CYBC1, Essential for reactive oxygen species protein in Sus scrofa [A0A5G2QMX8]

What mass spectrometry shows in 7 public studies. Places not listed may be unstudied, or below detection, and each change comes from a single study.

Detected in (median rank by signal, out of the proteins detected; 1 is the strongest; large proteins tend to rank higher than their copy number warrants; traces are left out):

• granulosa cells; rank 1300 of 3100 (1 study)
• anterior pituitary cells; rank 2800 of 6400 (1 study)
• pancreas; rank 3000 of 6900 (1 study)
• lung; rank 2800 of 4600 (1 study)
• pancreatic ductal organoids; rank 4400 of 8300 (1 study)
• lung; rank 4200 of 6100 (1 study)

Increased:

• longissimus dorsi muscle of large-body Lijiang pigs; 6 months vs 0 months old, large-body Lijiang pigs: 2-fold (n=3)
• longissimus dorsi muscle of small-body Lijiang pigs; 6 months vs 0 months old, small-body Lijiang pigs: 1.7-fold (n=3)